**trans-Cinnamaldehyde**

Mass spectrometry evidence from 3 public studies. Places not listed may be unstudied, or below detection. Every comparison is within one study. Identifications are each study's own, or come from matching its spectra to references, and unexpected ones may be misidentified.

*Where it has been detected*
• liver (Mus musculus) [1 study]
• flag leaf (Triticum aestivum) [1 study]
• stromatolite mat (microbial community) [1 study]

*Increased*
• high temperature vs control temperature, 10 days [flag leaves of stay-green bread wheat genotype]: 1.6-fold (n=6)